**Daphnia magna APZ42_018402 – Lysophospholipid acyltransferase**

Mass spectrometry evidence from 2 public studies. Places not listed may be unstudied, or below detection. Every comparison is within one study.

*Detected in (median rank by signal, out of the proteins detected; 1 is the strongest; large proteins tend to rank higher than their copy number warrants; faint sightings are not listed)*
whole body; rank 1400 of 4400 (1 study)
gut; rank 1700 of 5000 (1 study)
whole organism; rank 1400 of 2300 (1 study)